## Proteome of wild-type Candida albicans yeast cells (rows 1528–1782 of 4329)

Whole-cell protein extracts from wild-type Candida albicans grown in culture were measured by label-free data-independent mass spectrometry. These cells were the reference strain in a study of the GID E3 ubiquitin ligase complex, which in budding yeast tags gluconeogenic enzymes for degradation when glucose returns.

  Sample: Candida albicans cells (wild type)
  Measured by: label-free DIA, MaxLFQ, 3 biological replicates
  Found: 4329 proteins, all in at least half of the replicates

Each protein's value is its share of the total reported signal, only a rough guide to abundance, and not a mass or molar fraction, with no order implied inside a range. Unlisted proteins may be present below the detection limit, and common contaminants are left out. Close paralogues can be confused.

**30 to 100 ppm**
{"Symbol": "ALG6", "Description": "Alpha-1,3-glucosyltransferase"}
{"Symbol": "ARP4", "Description": "Actin-related protein 4"}
{"Symbol": "ASR2", "Description": "Asr2p"}
{"Symbol": "ASR3", "Description": "Asr3p"}
{"Symbol": "ATP25", "Description": "ATPase synthesis protein 25, mitochondrial"}
{"Symbol": "BEM1", "Description": "Phosphatidylinositol-3-phosphate-binding protein"}
{"Symbol": "BET4", "Description": "Geranylgeranyl transferase type-2 subunit alpha"}
{"Symbol": "BNA4", "Description": "Kynurenine 3-monooxygenase"}
{"Symbol": "CAALFM_C101300WA", "Description": "Thioredoxin-like protein 1"}
{"Symbol": "CAALFM_C101940CA", "Description": "Signal recognition particle subunit"}
{"Symbol": "CAALFM_C102490CA", "Description": "Uncharacterized protein"}
{"Symbol": "CAALFM_C102970WA", "Description": "Aminotransferase class V domain-containing protein"}
{"Symbol": "CAALFM_C103360WA", "Description": "Chromatin-remodeling ATPase"}
{"Symbol": "CAALFM_C103490WA", "Description": "TLC domain-containing protein"}
{"Symbol": "CAALFM_C105210CA", "Description": "Uncharacterized protein"}
{"Symbol": "CAALFM_C105390CA", "Description": "Uncharacterized protein"}
{"Symbol": "CAALFM_C105650WA", "Description": "Uridine kinase"}
{"Symbol": "CAALFM_C105900WA", "Description": "Uncharacterized protein"}
{"Symbol": "CAALFM_C105990CA", "Description": "2-dehydropantoate 2-reductase"}
{"Symbol": "CAALFM_C106600WA", "Description": "Protein SCD6"}
{"Symbol": "CAALFM_C106720CA", "Description": "L-2-hydroxyglutarate dehydrogenase, mitochondrial"}
{"Symbol": "CAALFM_C107340WA", "Description": "Chromatin-remodeling ATPase"}
{"Symbol": "CAALFM_C107510WA", "Description": "Pyridoxal phosphate homeostasis protein"}
{"Symbol": "CAALFM_C107660WA", "Description": "Uncharacterized protein"}
{"Symbol": "CAALFM_C107790CA", "Description": "Protein CMS1"}
{"Symbol": "CAALFM_C108770WA", "Description": "Ornithine cyclodeaminase"}
{"Symbol": "CAALFM_C109470CA", "Description": "Sidoreflexin"}
{"Symbol": "CAALFM_C109810WA", "Description": "OBG-type G domain-containing protein"}
{"Symbol": "CAALFM_C110190WA", "Description": "RRM domain-containing protein"}
{"Symbol": "CAALFM_C110950CA", "Description": "Serine/threonine-protein kinase RIO1"}
{"Symbol": "CAALFM_C111110CA", "Description": "Tubulin-binding prefolding complex subunit"}
{"Symbol": "CAALFM_C112820CA", "Description": "DNA-directed RNA polymerases I, II, and III subunit RPABC1"}
{"Symbol": "CAALFM_C113650CA", "Description": "Ran-specific GTPase-activating protein 30"}
{"Symbol": "CAALFM_C201720CA", "Description": "COX assembly mitochondrial protein"}
{"Symbol": "CAALFM_C202170WA", "Description": "Uncharacterized protein"}
{"Symbol": "CAALFM_C203210WA", "Description": "ATP synthase subunit K, mitochondrial"}
{"Symbol": "CAALFM_C203450WA", "Description": "Uncharacterized protein"}
{"Symbol": "CAALFM_C204380CA", "Description": "Folylpolyglutamate synthase"}
{"Symbol": "CAALFM_C204500WA", "Description": "TATA-binding protein-associated factor mot1"}
{"Symbol": "CAALFM_C204730WA", "Description": "Uncharacterized protein"}
{"Symbol": "CAALFM_C204960CA", "Description": "Altered inheritance rate of mitochondria protein 29"}
{"Symbol": "CAALFM_C206320WA", "Description": "RRM domain-containing protein"}
{"Symbol": "CAALFM_C206920CA", "Description": "Smr domain-containing protein"}
{"Symbol": "CAALFM_C209510CA", "Description": "Mitochondrial thiamine pyrophosphate carrier 1"}
{"Symbol": "CAALFM_C209980WA", "Description": "PI31 proteasome regulator C-terminal domain-containing protein"}
{"Symbol": "CAALFM_C300300WA", "Description": "Uncharacterized protein"}
{"Symbol": "CAALFM_C300520WA", "Description": "NEDD8-conjugating enzyme UBC12"}
{"Symbol": "CAALFM_C302270WA", "Description": "DUF1748-domain-containing protein"}
{"Symbol": "CAALFM_C302350WA", "Description": "Kri1-like C-terminal domain-containing protein"}
{"Symbol": "CAALFM_C302920WA", "Description": "mRNA stability protein"}
{"Symbol": "CAALFM_C304370CA", "Description": "Nucleolar 27S pre-rRNA processing Urb2/Npa2 C-terminal domain-containing protein"}
{"Symbol": "CAALFM_C305140CA", "Description": "tRNA (guanine(10)-N(2))-methyltransferase"}
{"Symbol": "CAALFM_C306150WA", "Description": "C2H2-type domain-containing protein"}
{"Symbol": "CAALFM_C306920WA", "Description": "Phosphomutase"}
{"Symbol": "CAALFM_C307460WA", "Description": "RNA polymerase II subunit A C-terminal domain phosphatase"}
{"Symbol": "CAALFM_C307580WA", "Description": "Uncharacterized protein"}
{"Symbol": "CAALFM_C400410WA", "Description": "Endoplasmic reticulum transmembrane protein"}
{"Symbol": "CAALFM_C400710WA", "Description": "AAA protein C-terminal winged helix domain-containing protein"}
{"Symbol": "CAALFM_C400880WA", "Description": "CCA tRNA nucleotidyltransferase, mitochondrial"}
{"Symbol": "CAALFM_C400940WA", "Description": "Elongator subunit"}
{"Symbol": "CAALFM_C401730CA", "Description": "Tubulin tyrosine ligase"}
{"Symbol": "CAALFM_C401950WA", "Description": "F-actin-capping protein subunit beta"}
{"Symbol": "CAALFM_C402850WA", "Description": "Elongator complex protein 2"}
{"Symbol": "CAALFM_C403740WA", "Description": "Exosome non-catalytic core subunit"}
{"Symbol": "CAALFM_C404440WA", "Description": "Sec63 complex subunit"}
{"Symbol": "CAALFM_C404720WA", "Description": "Methylenetetrahydrofolate dehydrogenase [NAD(+)]"}
{"Symbol": "CAALFM_C405310WA", "Description": "Uncharacterized protein"}
{"Symbol": "CAALFM_C406730CA", "Description": "Imp2'p"}
{"Symbol": "CAALFM_C406840WA", "Description": "Translin"}
{"Symbol": "CAALFM_C407220CA", "Description": "Sister chromatid cohesion protein"}
{"Symbol": "CAALFM_C500280CA", "Description": "Endonuclease"}
{"Symbol": "CAALFM_C501190WA", "Description": "FIST domain-containing protein"}
{"Symbol": "CAALFM_C501890WA", "Description": "Ubiquitin-like domain-containing protein"}
{"Symbol": "CAALFM_C502400WA", "Description": "Acyl-protein thioesterase 1"}
{"Symbol": "CAALFM_C504340WA", "Description": "Protein disulfide isomerase"}
{"Symbol": "CAALFM_C504720CA", "Description": "GTP cyclohydrolase 1"}
{"Symbol": "CAALFM_C505020CA", "Description": "Dolichyl-diphosphooligosaccharide--protein glycotransferase"}
{"Symbol": "CAALFM_C600170CA", "Description": "Ubiquitin carboxyl-terminal hydrolase"}
{"Symbol": "CAALFM_C600310WA", "Description": "Ubiquitin ligase complex subunit"}
{"Symbol": "CAALFM_C600930CA", "Description": "Uncharacterized protein"}
{"Symbol": "CAALFM_C601350WA", "Description": "RING-type E3 ubiquitin transferase"}
{"Symbol": "CAALFM_C601380CA", "Description": "Ran GTPase-binding protein"}
{"Symbol": "CAALFM_C601460CA", "Description": "DnaJ-related protein SCJ1"}
{"Symbol": "CAALFM_C602880WA", "Description": "Ribonuclease H"}
{"Symbol": "CAALFM_C603430CA", "Description": "AMP-dependent synthetase/ligase domain-containing protein"}
{"Symbol": "CAALFM_C603470WA", "Description": "CRAL-TRIO domain-containing protein"}
{"Symbol": "CAALFM_C700070CA", "Description": "RNA polymerase-associated protein LEO1"}
{"Symbol": "CAALFM_C700340CA", "Description": "Importin N-terminal domain-containing protein"}
{"Symbol": "CAALFM_C701510WA", "Description": "Major facilitator superfamily (MFS) profile domain-containing protein"}
{"Symbol": "CAALFM_C701600WA", "Description": "Membrane insertase"}
{"Symbol": "CAALFM_CR01550CA", "Description": "3'-5'-exodeoxyribonuclease"}
{"Symbol": "CAALFM_CR01950WA", "Description": "DNA-directed RNA polymerase subunit"}
{"Symbol": "CAALFM_CR02420WA", "Description": "U three protein 23"}
{"Symbol": "CAALFM_CR02610CA", "Description": "FG-nucleoporin"}
{"Symbol": "CAALFM_CR02770CA", "Description": "E1 ubiquitin-activating protein"}
{"Symbol": "CAALFM_CR03020CA", "Description": "5'-deoxynucleotidase"}
{"Symbol": "CAALFM_CR03120WA", "Description": "Mitochondrial peculiar membrane protein 1"}
{"Symbol": "CAALFM_CR03740CA", "Description": "Riboflavin kinase"}
{"Symbol": "CAALFM_CR04600WA", "Description": "JmjC domain-containing protein"}
{"Symbol": "CAALFM_CR04730WA", "Description": "TMEM14-domain-containing protein"}
{"Symbol": "CAALFM_CR05030WA", "Description": "Outer spore wall assembly protein SHE10"}
{"Symbol": "CAALFM_CR05910WA", "Description": "Transcription elongation factor 1 homolog"}
{"Symbol": "CAALFM_CR07920WA", "Description": "Uncharacterized protein"}
{"Symbol": "CAALFM_CR08130WA", "Description": "Mitochondrial ATPase complex subunit ATP10"}
{"Symbol": "CAALFM_CR08640CA", "Description": "serine C-palmitoyltransferase"}
{"Symbol": "CAALFM_CR08920WA", "Description": "Acyl-CoA dehydrogenase"}
{"Symbol": "CAALFM_CR09590WA", "Description": "Ubiquinone biosynthesis protein"}
{"Symbol": "CAK1", "Description": "Cyclin-dependent protein kinase-activating kinase"}
{"Symbol": "CAP01", "Description": "F-actin-capping protein subunit alpha"}
{"Symbol": "CBP1", "Description": "Corticosteroid-binding protein"}
{"Symbol": "CCS1", "Description": "Superoxide dismutase 1 copper chaperone"}
{"Symbol": "CDC14", "Description": "Tyrosine-protein phosphatase CDC14"}
{"Symbol": "CDC34", "Description": "SCF E2 ubiquitin-protein ligase catalytic subunit"}
{"Symbol": "CDC39", "Description": "General negative regulator of transcription subunit 1"}
{"Symbol": "CDC47", "Description": "DNA replication licensing factor MCM7"}
{"Symbol": "CHS3", "Description": "chitin synthase"}
{"Symbol": "CKB1", "Description": "Casein kinase II subunit beta"}
{"Symbol": "CNB1", "Description": "Calcineurin subunit B"}
{"Symbol": "COQ2", "Description": "4-hydroxybenzoate polyprenyltransferase, mitochondrial"}
{"Symbol": "COQ3", "Description": "Ubiquinone biosynthesis O-methyltransferase, mitochondrial"}
{"Symbol": "CRH11", "Description": "Crh-like protein CRH11"}
{"Symbol": "CUE5", "Description": "Ubiquitin-binding protein"}
{"Symbol": "CWH43", "Description": "Cwh43p"}
{"Symbol": "CYM1", "Description": "Presequence protease, mitochondrial"}
{"Symbol": "CYT2", "Description": "Holocytochrome c-type synthase"}
{"Symbol": "DBP6", "Description": "ATP-dependent RNA helicase DBP6"}
{"Symbol": "DCN1", "Description": "Defective in cullin neddylation protein 1"}
{"Symbol": "DCW1", "Description": "Mannan endo-1,6-alpha-mannosidase DCW1"}
{"Symbol": "DFI1", "Description": "Cell-surface associated glycoprotein DFI1"}
{"Symbol": "DIP2", "Description": "SnoRNA-binding rRNA-processing protein"}
{"Symbol": "DUS3", "Description": "tRNA-dihydrouridine(47) synthase [NAD(P)(+)]"}
{"Symbol": "ECM39", "Description": "Mannosyltransferase"}
{"Symbol": "ENA21", "Description": "P-type Na(+) transporter"}
{"Symbol": "ERG25", "Description": "C-4 methylsterol oxidase"}
{"Symbol": "ERG251", "Description": "Erg251p"}
{"Symbol": "ERG8", "Description": "Phosphomevalonate kinase"}
{"Symbol": "ERO1", "Description": "ER oxidoreductin"}
{"Symbol": "ESF2", "Description": "Pre-rRNA-processing protein ESF2"}
{"Symbol": "FCA1", "Description": "Cytosine deaminase"}
{"Symbol": "FGR32", "Description": "Fgr32p"}
{"Symbol": "FUN30", "Description": "DNA helicase"}
{"Symbol": "GAL1", "Description": "Galactokinase"}
{"Symbol": "GAL7", "Description": "Galactose-1-phosphate uridylyltransferase"}
{"Symbol": "GCY1", "Description": "Glycerol 2-dehydrogenase (NADP(+))"}
{"Symbol": "GEA2", "Description": "Arf family guanine nucleotide exchange factor"}
{"Symbol": "Gid6", "Description": ""}
{"Symbol": "GIN4", "Description": "Serine/threonine-protein kinase GIN4"}
{"Symbol": "GIR2", "Description": "Gir2p"}
{"Symbol": "GLO2", "Description": "hydroxyacylglutathione hydrolase"}
{"Symbol": "GOR1", "Description": "Glyoxylate reductase"}
{"Symbol": "GST2", "Description": "Gst2p"}
{"Symbol": "HAM1", "Description": "Inosine triphosphate pyrophosphatase"}
{"Symbol": "HEM2", "Description": "Delta-aminolevulinic acid dehydratase"}
{"Symbol": "HGT6", "Description": "Hexose transporter"}
{"Symbol": "HGT8", "Description": "Hgt8p"}
{"Symbol": "HOC1", "Description": "Alpha-1,6-mannosyltransferase"}
{"Symbol": "HRR25", "Description": ""}
{"Symbol": "HSE1", "Description": "Class E vacuolar protein-sorting machinery protein HSE1"}
{"Symbol": "INO1", "Description": "Inositol-3-phosphate synthase"}
{"Symbol": "IRA2", "Description": "Ras GTPase activating protein"}
{"Symbol": "ISU1", "Description": "Iron-sulfur cluster assembly protein"}
{"Symbol": "JJJ3", "Description": "Diphthamide biosynthesis protein 4"}
{"Symbol": "KAP120", "Description": "Kap120p"}
{"Symbol": "KIN2", "Description": "non-specific serine/threonine protein kinase"}
{"Symbol": "KRR1", "Description": "KRR1 small subunit processome component"}
{"Symbol": "LAG1", "Description": "Sphingosine N-acyltransferase"}
{"Symbol": "LIG1", "Description": "tRNA ligase"}
{"Symbol": "LTP1", "Description": "Tyrosine protein phosphatase"}
{"Symbol": "MAK16", "Description": "Protein MAK16"}
{"Symbol": "MAK5", "Description": "ATP-dependent RNA helicase MAK5"}
{"Symbol": "MCM2", "Description": "DNA replication licensing factor MCM2"}
{"Symbol": "MCM3", "Description": "DNA replication licensing factor MCM3"}
{"Symbol": "MED15", "Description": "Mediator of RNA polymerase II transcription subunit 15"}
{"Symbol": "MET16", "Description": "phosphoadenylyl-sulfate reductase (thioredoxin)"}
{"Symbol": "MET3", "Description": "Sulfate adenylyltransferase"}
{"Symbol": "MKC1", "Description": "Mitogen-activated protein kinase MKC1"}
{"Symbol": "MLP1", "Description": "Mlp1p"}
{"Symbol": "MP65", "Description": "Cell surface mannoprotein MP65"}
{"Symbol": "MRE11", "Description": "Double-strand break repair protein"}
{"Symbol": "MRF1", "Description": "enoyl-[acyl-carrier-protein] reductase"}
{"Symbol": "MRPL6", "Description": "Mitochondrial 54S ribosomal protein YmL16"}
{"Symbol": "MST1", "Description": "threonine--tRNA ligase"}
{"Symbol": "MSW1", "Description": "Tryptophan--tRNA ligase, mitochondrial"}
{"Symbol": "MXR1", "Description": "peptide-methionine (S)-S-oxide reductase"}
{"Symbol": "MYO1", "Description": "Myosin 1"}
{"Symbol": "MYO5", "Description": "Myosin-5"}
{"Symbol": "NAG3", "Description": "Major facilitator superfamily multidrug transporter NAG3"}
{"Symbol": "NCE102", "Description": "Non-classical export protein 102"}
{"Symbol": "NCS2", "Description": "Cytoplasmic tRNA 2-thiolation protein 2"}
{"Symbol": "NOP13", "Description": "Nop13p"}
{"Symbol": "NOP16", "Description": "Nucleolar protein 16"}
{"Symbol": "NPT1", "Description": "Nicotinate phosphoribosyltransferase"}
{"Symbol": "NUE2", "Description": "Uncharacterized protein"}
{"Symbol": "NUP82", "Description": "Linker nucleoporin"}
{"Symbol": "OFD1", "Description": "uS12 prolyl 3,4-dihydroxylase"}
{"Symbol": "OFR1", "Description": "Ofr1p"}
{"Symbol": "orf19.9721", "Description": ""}
{"Symbol": "PAL1", "Description": "Uncharacterized protein"}
{"Symbol": "PBP2", "Description": "Pbp2p"}
{"Symbol": "PGA4", "Description": "1,3-beta-glucanosyltransferase PGA4"}
{"Symbol": "PHO85", "Description": "Negative regulator of the PHO system"}
{"Symbol": "PNO1", "Description": "Pre-rRNA-processing protein PNO1"}
{"Symbol": "POL2", "Description": "DNA polymerase epsilon catalytic subunit"}
{"Symbol": "PPH21", "Description": "Serine/threonine-protein phosphatase"}
{"Symbol": "PPT1", "Description": "Serine/threonine-protein phosphatase"}
{"Symbol": "PRN4", "Description": "Prn4p"}
{"Symbol": "PRP24", "Description": "U6 snRNP complex subunit"}
{"Symbol": "PRP8", "Description": "U4/U6-U5 snRNP complex subunit"}
{"Symbol": "PRS5", "Description": "ribose-phosphate diphosphokinase"}
{"Symbol": "PUF3", "Description": "Pumilio homology domain family member 3"}
{"Symbol": "RAD51", "Description": "DNA repair protein RAD51 homolog"}
{"Symbol": "RAD54", "Description": "DNA-dependent ATPase"}
{"Symbol": "RAS1", "Description": "Ras-like protein 1"}
{"Symbol": "RFC3", "Description": "Replication factor C subunit 3"}
{"Symbol": "RIB4", "Description": "6,7-dimethyl-8-ribityllumazine synthase"}
{"Symbol": "RIO2", "Description": "Serine/threonine-protein kinase RIO2"}
{"Symbol": "RIX1", "Description": "Pre-rRNA-processing protein RIX1"}
{"Symbol": "RNR22", "Description": "Rnr22p"}
{"Symbol": "RPD31", "Description": "histone deacetylase"}
{"Symbol": "RPS30", "Description": "Small ribosomal subunit protein eS30"}
{"Symbol": "RRP15", "Description": "Rrp15p"}
{"Symbol": "RRP42", "Description": "Ribosomal RNA-processing protein 42"}
{"Symbol": "RSC2", "Description": "Chromatin structure-remodeling complex subunit RSC1"}
{"Symbol": "RSR1", "Description": "Ras-related protein RSR1"}
{"Symbol": "RUB1", "Description": "NEDD8 family protein"}
{"Symbol": "SAM50", "Description": "SAM complex subunit"}
{"Symbol": "SAS10", "Description": "rRNA-processing protein"}
{"Symbol": "SBA1", "Description": "Hsp90 cochaperone"}
{"Symbol": "SDH7", "Description": "Succinate dehydrogenase assembly factor 3, mitochondrial"}
{"Symbol": "SDS22", "Description": "Type 1 protein phosphatase-activating protein"}
{"Symbol": "SEC7", "Description": "Arf family guanine nucleotide exchange factor"}
{"Symbol": "SFH5", "Description": "Phosphatidylinositol transfer protein SFH5"}
{"Symbol": "SKI8", "Description": "SKI complex subunit WD repeat protein"}
{"Symbol": "SNP3", "Description": "LSM complex subunit LSm2"}
{"Symbol": "SOF1", "Description": "rRNA-processing protein"}
{"Symbol": "SOG2", "Description": "Sog2p"}
{"Symbol": "SPB4", "Description": "ATP-dependent rRNA helicase SPB4"}
{"Symbol": "SRP54", "Description": "Signal recognition particle 54 kDa protein"}
{"Symbol": "SSF1", "Description": "rRNA-binding ribosome biosynthesis protein"}
{"Symbol": "SSR1", "Description": "Covalently-linked cell wall protein 14"}
{"Symbol": "TAZ1", "Description": "Tafazzin family protein"}
{"Symbol": "TBF1", "Description": "Transcription factor TBF1"}
{"Symbol": "TRM7", "Description": ""}
{"Symbol": "TUB4", "Description": "Tubulin gamma chain"}
{"Symbol": "UTP15", "Description": "SnoRNA-binding rRNA-processing protein"}
{"Symbol": "VID27", "Description": "Vid27p"}
{"Symbol": "VPS13", "Description": "Vacuolar protein sorting-associated protein"}
{"Symbol": "VPS4", "Description": "Vacuolar protein sorting-associated protein 4"}
{"Symbol": "VPS53", "Description": "Vps53p"}
{"Symbol": "VTC4", "Description": "Vacuolar transporter chaperone complex subunit 4"}
{"Symbol": "XKS1", "Description": "Xylulose kinase"}
{"Symbol": "YAK1", "Description": "Serine/threonine protein kinase"}
{"Symbol": "YCS4", "Description": "Condensin complex subunit 1"}
{"Symbol": "YKE2", "Description": "Tubulin-binding prefolding complex subunit"}
{"Symbol": "YPS7", "Description": "Aspartic endopeptidase"}